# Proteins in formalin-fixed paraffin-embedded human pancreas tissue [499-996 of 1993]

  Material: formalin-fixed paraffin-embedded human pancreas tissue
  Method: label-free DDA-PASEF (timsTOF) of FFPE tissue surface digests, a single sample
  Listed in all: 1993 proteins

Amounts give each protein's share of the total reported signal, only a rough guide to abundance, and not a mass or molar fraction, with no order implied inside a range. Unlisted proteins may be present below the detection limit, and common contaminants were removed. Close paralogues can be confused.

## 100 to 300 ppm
symbol	protein_name
ABHD14B	Putative protein-lysine deacylase ABHD14B
ACTN1	Alpha-actinin-1
ADD1	Alpha-adducin
ADH1B	All-trans-retinol dehydrogenase [NAD(+)] ADH1B
AK1	Adenylate kinase isoenzyme 1
AKR7A2	Aflatoxin B1 aldehyde reductase member 2
AMPD2	AMP deaminase 2
ANXA11	Annexin A11
APCS	Serum amyloid P-component
API5	Apoptosis inhibitor 5
APMAP	Adipocyte plasma membrane-associated protein
ARFGAP3	ADP-ribosylation factor GTPase-activating protein 3
ARPC1B	Actin-related protein 2/3 complex subunit 1B
ATP1B1	Sodium/potassium-transporting ATPase subunit beta-1
ATP5PO	ATP synthase peripheral stalk subunit OSCP, mitochondrial
BSG	Basigin
CA4	Carbonic anhydrase 4
CALU	Calumenin
CAMSAP2	Calmodulin-regulated spectrin-associated protein 2
CAND1	Cullin-associated NEDD8-dissociated protein 1
CAP1	Adenylyl cyclase-associated protein 1
CAPN1	Calpain-1 catalytic subunit
CAPZB	F-actin-capping protein subunit beta
CARHSP1	Calcium-regulated heat-stable protein 1
CARS1	Cysteine--tRNA ligase, cytoplasmic
CAV1	Caveolin-1
CC2D1A	Coiled-coil and C2 domain-containing protein 1A
CCAR2	Cell cycle and apoptosis regulator protein 2
CCT8	T-complex protein 1 subunit theta
CDC5L	Cell division cycle 5-like protein
CDH1	Cadherin-1
CELA3B	Chymotrypsin-like elastase family member 3B
CFB	Complement factor B
CGN	Cingulin
CHID1	Chitinase domain-containing protein 1
CHTOP	Chromatin target of PRMT1 protein
COL11A2	Collagen alpha-2(XI) chain
COL5A2	Collagen alpha-2(V) chain
COPA	Coatomer subunit alpha
COX4I1	Cytochrome c oxidase subunit 4 isoform 1, mitochondrial
COX5B	Cytochrome c oxidase subunit 5B, mitochondrial
CPD	Carboxypeptidase D
CPSF6	Cleavage and polyadenylation specificity factor subunit 6
CTNNA2	Catenin alpha-2
DAZAP1	DAZ-associated protein 1
DDRGK1	DDRGK domain-containing protein 1
DDX42	ATP-dependent RNA helicase DDX42
DDX46	Probable ATP-dependent RNA helicase DDX46
DEK	Protein DEK
DNAJC3	DnaJ homolog subfamily C member 3
DPYSL2	Dihydropyrimidinase-related protein 2
DSG2	Desmoglein-2
DSP	Desmoplakin
EEA1	Early endosome antigen 1
EFHD2	EF-hand domain-containing protein D2
EIF2S1	Eukaryotic translation initiation factor 2 subunit 1
EIF2S2	Eukaryotic translation initiation factor 2 subunit 2
EIF3I	Eukaryotic translation initiation factor 3 subunit I
EIF4B	Eukaryotic translation initiation factor 4B
EPB41L2	Band 4.1-like protein 2
ERO1B	ERO1-like protein beta
ETFB	Electron transfer flavoprotein subunit beta
FGG	Fibrinogen gamma chain
FKBP4	Peptidyl-prolyl cis-trans isomerase FKBP4
FUS	RNA-binding protein FUS
GALM	Galactose mutarotase
GARS1	Glycine--tRNA ligase
GDI2	Rab GDP dissociation inhibitor beta
GFPT1	Glutamine--fructose-6-phosphate aminotransferase [isomerizing] 1
GFUS	GDP-L-fucose synthase
GLO1	Lactoylglutathione lyase
GLOD4	Glyoxalase domain-containing protein 4
GOLM2	Protein GOLM2
GSTO1	Glutathione S-transferase omega-1
GTF2I	General transcription factor II-I
HEBP1	Heme-binding protein 1
HMGA1	High mobility group protein HMG-I/HMG-Y
HNRNPDL	Heterogeneous nuclear ribonucleoprotein D-like
HNRNPH1	Heterogeneous nuclear ribonucleoprotein H
HNRNPH3	Heterogeneous nuclear ribonucleoprotein H3
HNRNPUL1	Heterogeneous nuclear ribonucleoprotein U-like protein 1
HNRNPUL2	Heterogeneous nuclear ribonucleoprotein U-like protein 2
HP	Haptoglobin
HPX	Hemopexin
HSP90AA5P	Putative heat shock protein HSP 90-alpha A5
HSPA2	Heat shock-related 70 kDa protein 2
HSPB6	Heat shock protein beta-6
KCTD12	BTB/POZ domain-containing protein KCTD12
KHDRBS2	KH domain-containing, RNA-binding, signal transduction-associated protein 2
KHDRBS3	KH domain-containing, RNA-binding, signal transduction-associated protein 3
KIF5B	Kinesin-1 heavy chain
LAP3	Cytosol aminopeptidase
LGALS3	Galectin-3
LMAN2	Vesicular integral-membrane protein VIP36
LTA4H	Leukotriene A-4 hydrolase
LUC7L2	Putative RNA-binding protein Luc7-like 2
MAT1A	S-adenosylmethionine synthase isoform type-1
MLEC	Malectin
MPI	Mannose-6-phosphate isomerase
MPST	3-mercaptopyruvate sulfurtransferase
MYO1C	Unconventional myosin-Ic
NANS	N-acetylneuraminate-9-phosphate synthase
NARS1	Asparagine--tRNA ligase, cytoplasmic
NDRG1	Protein NDRG1
NDUFA12	NADH dehydrogenase [ubiquinone] 1 alpha subcomplex subunit 12
NIBAN2	Protein Niban 2
NOP56	Nucleolar protein 56
OSBP	Oxysterol-binding protein 1
PBLD	Phenazine biosynthesis-like domain-containing protein
PCBD1	Pterin-4-alpha-carbinolamine dehydratase
PCBP1	Poly(rC)-binding protein 1
PDCD5	Programmed cell death protein 5
PDIA5	Protein disulfide-isomerase A5
PGD	6-phosphogluconate dehydrogenase, decarboxylating
PGRMC1	Membrane-associated progesterone receptor component 1
PMM2	Phosphomannomutase 2
PNLIPRP1	Inactive pancreatic lipase-related protein 1
PPP1R7	Protein phosphatase 1 regulatory subunit 7
PRKDC	DNA-dependent protein kinase catalytic subunit
PSMA1	Proteasome subunit alpha type-1
PSMB1	Proteasome subunit beta type-1
PSMD2	26S proteasome non-ATPase regulatory subunit 2
PSME1	Proteasome activator complex subunit 1
QDPR	Dihydropteridine reductase
RAB2A	Ras-related protein Rab-2A
RAC1	Ras-related C3 botulinum toxin substrate 1
RALYL	RNA-binding Raly-like protein
RBM17	Splicing factor 45
RBM39	RNA-binding protein 39
RDX	Radixin
RGN	Regucalcin
RPL12	Large ribosomal subunit protein uL11
RPL30	Large ribosomal subunit protein eL30
RUVBL2	RuvB-like 2
SAMHD1	Deoxynucleoside triphosphate triphosphohydrolase SAMHD1
SART3	Spliceosome associated factor 3, U4/U6 recycling protein
SDF2L1	Stromal cell-derived factor 2-like protein 1
SEC16A	Protein transport protein Sec16A
SEC24C	Protein transport protein Sec24C
SEPTIN11	Septin-11
SEPTIN2	Septin-2
SETSIP	Protein SETSIP
SF1	Splicing factor 1
SF3A3	Splicing factor 3A subunit 3
SLC16A10	Monocarboxylate transporter 10
SMC3	Structural maintenance of chromosomes protein 3
SNRPE	Small nuclear ribonucleoprotein E
SOD2	Superoxide dismutase [Mn], mitochondrial
SOD3	Extracellular superoxide dismutase [Cu-Zn]
SPAG9	C-Jun-amino-terminal kinase-interacting protein 4
SRI	Sorcin
SRM	Spermidine synthase
SRP54	Signal recognition particle subunit SRP54
SRP68	Signal recognition particle subunit SRP68
SRP9	Signal recognition particle 9 kDa protein
SSB	Lupus La protein
SSR1	Translocon-associated protein subunit alpha
ST13	Hsc70-interacting protein
ST13P5	Putative protein FAM10A5
SUCLG2	Succinate--CoA ligase [GDP-forming] subunit beta, mitochondrial
TARS1	Threonine--tRNA ligase 1, cytoplasmic
TFG	Protein TFG
TMED10	Transmembrane emp24 domain-containing protein 10
TMEM205	Transmembrane protein 205
TMSB4X	Thymosin beta-4
TMT1A	Thiol S-methyltransferase TMT1A
TOR1AIP1	Torsin-1A-interacting protein 1
TPD52L2	Tumor protein D54
TPM3	Tropomyosin alpha-3 chain
TPR	Nucleoprotein TPR
TPSAB1	Tryptase alpha/beta-1
TPSB2	Tryptase beta-2
TTR	Transthyretin
TUBA1B	Tubulin alpha-1B chain
TUBA1C	Tubulin alpha-1C chain
TUBB2A	Tubulin beta-2A chain
TUBB4B	Tubulin beta-4B chain
UBE2V1	Ubiquitin-conjugating enzyme E2 variant 1
UCHL1	Ubiquitin carboxyl-terminal hydrolase isozyme L1
USO1	General vesicular transport factor p115
VAPB	Vesicle-associated membrane protein-associated protein B/C
VDAC1	Non-selective voltage-gated ion channel VDAC1
VTN	Vitronectin
YWHAG	14-3-3 protein gamma
YWHAQ	14-3-3 protein theta

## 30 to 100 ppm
gene_name	protein
A1BG	Alpha-1B-glycoprotein
ABAT	4-aminobutyrate aminotransferase, mitochondrial
ABCF1	ATP-binding cassette sub-family F member 1
ACADM	Medium-chain specific acyl-CoA dehydrogenase, mitochondrial
ACIN1	Apoptotic chromatin condensation inducer in the nucleus
ACP1	Low molecular weight phosphotyrosine protein phosphatase
ACTR2	Actin-related protein 2
ADAR	Double-stranded RNA-specific adenosine deaminase
ADD3	Gamma-adducin
ADH1A	Alcohol dehydrogenase 1A
AFDN	Afadin
AGA	N(4)-(beta-N-acetylglucosaminyl)-L-asparaginase
AHNAK2	Protein AHNAK2
AIMP1	Aminoacyl tRNA synthase complex-interacting multifunctional protein 1
AK3	GTP:AMP phosphotransferase AK3, mitochondrial
AKAP12	A-kinase anchor protein 12
ALAD	Delta-aminolevulinic acid dehydratase
ALDH16A1	Aldehyde dehydrogenase family 16 member A1
ALDH1L2	Mitochondrial 10-formyltetrahydrofolate dehydrogenase
ALDH6A1	Methylmalonate-semialdehyde/malonate-semialdehyde dehydrogenase [acylating], mitochondrial
ANK1	Ankyrin-1
ANK3	Ankyrin-3
ANP32A	Acidic leucine-rich nuclear phosphoprotein 32 family member A
ANXA7	Annexin A7
AOX1	Aldehyde oxidase
APPL1	DCC-interacting protein 13-alpha
ARL6IP4	ADP-ribosylation factor-like protein 6-interacting protein 4
ARPC3	Actin-related protein 2/3 complex subunit 3
ARPIN	Arpin
ASAH1	Acid ceramidase
ASPN	Asporin
ATIC	Bifunctional purine biosynthesis protein ATIC
ATP2A3	Sarcoplasmic/endoplasmic reticulum calcium ATPase 3
ATP5ME	ATP synthase F(0) complex subunit e, mitochondrial
ATP6V1A	V-type proton ATPase catalytic subunit A
ATP6V1B2	V-type proton ATPase subunit B, brain isoform
ATP6V1E1	V-type proton ATPase subunit E 1
AZGP1	Zinc-alpha-2-glycoprotein
BANF1	Barrier-to-autointegration factor
BCAM	Basal cell adhesion molecule
BCAT1	Branched-chain-amino-acid aminotransferase, cytosolic
BCLAF1	Bcl-2-associated transcription factor 1
BHLHA15	Class A basic helix-loop-helix protein 15
BTF3L4	Transcription factor BTF3 homolog 4
C11orf54	Ester hydrolase C11orf54
C9	Complement component C9
CAPG	Macrophage-capping protein
CAPRIN1	Caprin-1
CBX3	Chromobox protein homolog 3
CCDC124	Coiled-coil domain-containing protein 124
CCDC47	PAT complex subunit CCDC47
CCDC9	Coiled-coil domain-containing protein 9
CCT6A	T-complex protein 1 subunit zeta
CCT7	T-complex protein 1 subunit eta
CD2AP	CD2-associated protein
CDC37	Hsp90 co-chaperone Cdc37
CDV3	Protein CDV3 homolog
CHMP4A	Charged multivesicular body protein 4a
CIRBP	Cold-inducible RNA-binding protein
CKB	Creatine kinase B-type
CLIC1	Chloride intracellular channel protein 1
CLPS	Colipase
CLTA	Clathrin light chain A
CMA1	Chymase
CMAS	N-acylneuraminate cytidylyltransferase
COL15A1	Collagen alpha-1(XV) chain
COL4A1	Collagen alpha-1(IV) chain
COL5A1	Collagen alpha-1(V) chain
COPG1	Coatomer subunit gamma-1
CORO1B	Coronin-1B
CP	Ceruloplasmin
CPA3	Mast cell carboxypeptidase A
CPSF7	Cleavage and polyadenylation specificity factor subunit 7
CRYZ	Quinone oxidoreductase
CS	Citrate synthase, mitochondrial
CYB5R3	NADH-cytochrome b5 reductase 3
DBNL	Drebrin-like protein
DCTN1	Dynactin subunit 1
DCTN2	Dynactin subunit 2
DDAH2	Putative hydrolase DDAH2
DDX1	ATP-dependent RNA helicase DDX1
DDX3X	ATP-dependent RNA helicase DDX3X
DDX3Y	ATP-dependent RNA helicase DDX3Y
DDX5	Probable ATP-dependent RNA helicase DDX5
DLG3	Disks large homolog 3
DLST	Dihydrolipoyllysine-residue succinyltransferase component of 2-oxoglutarate dehydrogenase complex, mitochondrial
DNPEP	Aspartyl aminopeptidase
DPM1	Dolichol-phosphate mannosyltransferase subunit 1
DPP3	Dipeptidyl peptidase 3
DRG1	Developmentally-regulated GTP-binding protein 1
DSTN	Destrin
ECI1	Enoyl-CoA delta isomerase 1, mitochondrial
ECPAS	Proteasome adapter and scaffold protein ECM29
EIF1AY	Eukaryotic translation initiation factor 1A, Y-chromosomal
EIF2A	Eukaryotic translation initiation factor 2A
EIF3D	Eukaryotic translation initiation factor 3 subunit D
EIF3E	Eukaryotic translation initiation factor 3 subunit E
EIF3G	Eukaryotic translation initiation factor 3 subunit G
EIF3J	Eukaryotic translation initiation factor 3 subunit J
EIF4A1	Eukaryotic initiation factor 4A-I
EIF4A2	Eukaryotic initiation factor 4A-II
EIF4A3	Eukaryotic initiation factor 4A-III
EIF4EBP1	Eukaryotic translation initiation factor 4E-binding protein 1
EIF5B	Eukaryotic translation initiation factor 5B
ELAPOR1	Endosome/lysosome-associated apoptosis and autophagy regulator 1
EMC4	ER membrane protein complex subunit 4
EMD	Emerin
EML2	Echinoderm microtubule-associated protein-like 2
ENO2	Gamma-enolase
EPB41L1	Band 4.1-like protein 1
ETFA	Electron transfer flavoprotein subunit alpha, mitochondrial
FAM120A	Constitutive coactivator of PPAR-gamma-like protein 1
FAM3C	Protein FAM3C
FARSA	Phenylalanine--tRNA ligase alpha subunit
FARSB	Phenylalanine--tRNA ligase beta subunit
FH	Fumarate hydratase, mitochondrial
FIP1L1	Pre-mRNA 3'-end-processing factor FIP1
FLOT2	Flotillin-2
FUBP3	Far upstream element-binding protein 3
G3BP1	Ras GTPase-activating protein-binding protein 1
GALK1	Galactokinase
GCG	Pro-glucagon
GCN1	Stalled ribosome sensor GCN1
GIPC2	PDZ domain-containing protein GIPC2
GLUD2	Glutamate dehydrogenase 2, mitochondrial
GMPPA	Mannose-1-phosphate guanylyltransferase regulatory subunit alpha
GMPPB	Mannose-1-phosphate guanylyltransferase catalytic subunit beta
GNAS	Guanine nucleotide-binding protein G(s) subunit alpha isoforms XLas
GNS	N-acetylglucosamine-6-sulfatase
GOLM1	Golgi membrane protein 1
GORASP2	Golgi reassembly-stacking protein 2
GOT1	Aspartate aminotransferase, cytoplasmic
GSTM1	Glutathione S-transferase Mu 1
GTF2F1	General transcription factor IIF subunit 1
H2AC25	Histone H2A type 3
H2BC1	Histone H2B type 1-A
H2BK1	Histone H2B type 2-K1
HADHB	Trifunctional enzyme subunit beta, mitochondrial
HDGFL3	Hepatoma-derived growth factor-related protein 3
HID1	Protein HID1
HINT1	Adenosine 5'-monophosphoramidase HINT1
HNRNPF	Heterogeneous nuclear ribonucleoprotein F
HSP90AA2P	Heat shock protein HSP 90-alpha A2
HSP90AB2P	Putative heat shock protein HSP 90-beta 2
HSPA4	Heat shock 70 kDa protein 4
IGHM	Immunoglobulin heavy constant mu
IGKV3-15	Immunoglobulin kappa variable 3-15
IMPA1	Inositol monophosphatase 1
ITIH2	Inter-alpha-trypsin inhibitor heavy chain H2
JPT2	Jupiter microtubule associated homolog 2
KARS1	Lysine--tRNA ligase
KTN1	Kinectin
LAMTOR1	Ragulator complex protein LAMTOR1
LANCL1	Glutathione S-transferase LANCL1
LEMD2	LEM domain-containing protein 2
LGALS2	Galectin-2
LGALS4	Galectin-4
LIN7A	Protein lin-7 homolog A
LIN7C	Protein lin-7 homolog C
LPP	Lipoma-preferred partner
LRP1	Prolow-density lipoprotein receptor-related protein 1
LSR	Lipolysis-stimulated lipoprotein receptor
LYPLA1	Acyl-protein thioesterase 1
MAOA	Amine oxidase [flavin-containing] A
MARS1	Methionine--tRNA ligase, cytoplasmic
MAT2B	Methionine adenosyltransferase 2 subunit beta
MESD	LRP chaperone MESD
MIA3	Transport and Golgi organization protein 1 homolog
MYEF2	Myelin expression factor 2
MYH14	Myosin-14
MYL12A	Myosin regulatory light chain 12A
MYL6	Myosin light polypeptide 6
NAXE	NAD(P)H-hydrate epimerase
NCLN	BOS complex subunit NCLN
NCOA5	Nuclear receptor coactivator 5
NCSTN	Nicastrin
NDRG2	Protein NDRG2
NDUFA2	NADH dehydrogenase [ubiquinone] 1 alpha subcomplex subunit 2
NDUFB4	NADH dehydrogenase [ubiquinone] 1 beta subcomplex subunit 4
NDUFB9	NADH dehydrogenase [ubiquinone] 1 beta subcomplex subunit 9
NDUFS4	NADH dehydrogenase [ubiquinone] iron-sulfur protein 4, mitochondrial
NDUFV2	NADH dehydrogenase [ubiquinone] flavoprotein 2, mitochondrial
NFIC	Nuclear factor 1 C-type
NHERF1	Na(+)/H(+) exchange regulatory cofactor NHE-RF1
NID2	Nidogen-2
NIT2	Omega-amidase NIT2
NMT1	Glycylpeptide N-tetradecanoyltransferase 1
NOLC1	Nucleolar and coiled-body phosphoprotein 1
NOMO1	BOS complex subunit NOMO1
NOMO2	BOS complex subunit NOMO2
NOMO3	BOS complex subunit NOMO3
NPEPPS	Puromycin-sensitive aminopeptidase
NPEPPSL1	Puromycin-sensitive aminopeptidase-like protein
NRCAM	Neuronal cell adhesion molecule
NUCKS1	Nuclear ubiquitous casein and cyclin-dependent kinase substrate 1
NUDC	Nuclear migration protein nudC
NUDCD2	NudC domain-containing protein 2
NUDT21	Cleavage and polyadenylation specificity factor subunit 5
OLA1	Obg-like ATPase 1
ORM1	Alpha-1-acid glycoprotein 1
OSGEP	tRNA N6-adenosine threonylcarbamoyltransferase
P0DOX6	Immunoglobulin mu heavy chain
PABPC1L	Polyadenylate-binding protein 1-like
PABPC4L	Polyadenylate-binding protein 4-like
PACSIN2	Protein kinase C and casein kinase substrate in neurons protein 2
PAFAH1B1	Platelet-activating factor acetylhydrolase IB subunit beta
PCMT1	Protein-L-isoaspartate(D-aspartate) O-methyltransferase
PCNA	Proliferating cell nuclear antigen
PDXDC1	Pyridoxal-dependent decarboxylase domain-containing protein 1
PFKL	ATP-dependent 6-phosphofructokinase, liver type
PFN2	Profilin-2
PHB1	Prohibitin 1
PHPT1	14 kDa phosphohistidine phosphatase
PKP2	Plakophilin-2
PKP3	Plakophilin-3
PLIN1	Perilipin-1
PLPBP	Pyridoxal phosphate homeostasis protein
PNN	Pinin
PNPO	Pyridoxine-5'-phosphate oxidase
POLDIP3	Polymerase delta-interacting protein 3
PPA1	Inorganic pyrophosphatase
PRPF19	Pre-mRNA-processing factor 19
PRPF6	Pre-mRNA-processing factor 6
PRPH	Peripherin
PRRC1	Protein PRRC1
PSIP1	PC4 and SFRS1-interacting protein
PSMA5	Proteasome subunit alpha type-5
PSMA7	Proteasome subunit alpha type-7
PSMC2	26S proteasome regulatory subunit 7
PSMD6	26S proteasome non-ATPase regulatory subunit 6
PSPC1	Paraspeckle component 1
PTGFRN	Prostaglandin F2 receptor negative regulator
PTMA	Prothymosin alpha
PTPA	Serine/threonine-protein phosphatase 2A activator
PUF60	Poly(U)-binding-splicing factor PUF60
PURA	Transcriptional activator protein Pur-alpha
RAB11A	Ras-related protein Rab-11A
RAB14	Ras-related protein Rab-14
RAB1A	Ras-related protein Rab-1A
RAB5C	Ras-related protein Rab-5C
RAD23B	UV excision repair protein RAD23 homolog B
RAD50	DNA repair protein RAD50
RALA	Ras-related protein Ral-A
RANBP1	Ran-specific GTPase-activating protein
RBM25	RNA-binding protein 25
RBM3	RNA-binding protein 3
REG1A	Lithostathine-1-alpha
RNH1	Ribonuclease inhibitor
RPLP1	Large ribosomal subunit protein P1
RRS1	Ribosome biogenesis regulatory protein homolog
RUVBL1	RuvB-like 1
S100A10	Protein S100-A10
S100A9	Protein S100-A9
SAFB	Scaffold attachment factor B1
SARS1	Serine--tRNA ligase, cytoplasmic
SART1	U4/U6.U5 tri-snRNP-associated protein 1
SCLY	Selenocysteine lyase
SEC11C	Signal peptidase complex catalytic subunit SEC11C
SEC24D	Protein transport protein Sec24D
SEC63	Translocation protein SEC63 homolog
SELENOH	Selenoprotein H
SERPINA3	Alpha-1-antichymotrypsin
SERPINI2	Serpin I2
SHTN1	Shootin-1
SKP1	S-phase kinase-associated protein 1
SLC25A5	ADP/ATP translocase 2
SLC4A1	Band 3 anion transport protein
SLC4A4	Electrogenic sodium bicarbonate cotransporter 1
SLTM	SAFB-like transcription modulator
SMAP	Small acidic protein
SNRNP200	U5 small nuclear ribonucleoprotein 200 kDa helicase
SNRPA	U1 small nuclear ribonucleoprotein A
SNTB2	Beta-2-syntrophin
SNW1	SNW domain-containing protein 1
SON	Protein SON
SORD	Sorbitol dehydrogenase
SPR	Sepiapterin reductase
SRSF10	Serine/arginine-rich splicing factor 10
SSR2	Translocon-associated protein subunit beta
SSRP1	FACT complex subunit SSRP1
SUMO2	Small ubiquitin-related modifier 2
SUMO3	Small ubiquitin-related modifier 3
TAF15	TATA-binding protein-associated factor 2N
TARDBP	TAR DNA-binding protein 43
TBCA	Tubulin-specific chaperone A
TCOF1	Treacle protein
TCP1	T-complex protein 1 subunit alpha
TFAM	Transcription factor A, mitochondrial
TMED7	Transmembrane emp24 domain-containing protein 7
TMEM121B	Transmembrane protein 121B
TNXB	Tenascin-X
TPP2	Tripeptidyl-peptidase 2
TRA2B	Transformer-2 protein homolog beta
TRIM25	E3 ubiquitin/ISG15 ligase TRIM25
TST	Thiosulfate sulfurtransferase
TSTD1	Thiosulfate:glutathione sulfurtransferase
TUBA4A	Tubulin alpha-4A chain
TUBB2B	Tubulin beta-2B chain
UBE2N	Ubiquitin-conjugating enzyme E2 N
UBE2NL	Putative ubiquitin-conjugating enzyme E2 N-like
UFC1	Ubiquitin-fold modifier-conjugating enzyme 1
UFM1	Ubiquitin-fold modifier 1
UGDH	UDP-glucose 6-dehydrogenase
UGP2	UTP--glucose-1-phosphate uridylyltransferase
UPF1	Regulator of nonsense transcripts 1
UQCRC2	Cytochrome b-c1 complex subunit 2, mitochondrial
VAPA	Vesicle-associated membrane protein-associated protein A
VPS35	Vacuolar protein sorting-associated protein 35
VTA1	Vacuolar protein sorting-associated protein VTA1 homolog
WBP11	WW domain-binding protein 11
YWHAB	14-3-3 protein beta/alpha
ZC3HAV1	Zinc finger CCCH-type antiviral protein 1
ZNF622	Cytoplasmic 60S subunit biogenesis factor ZNF622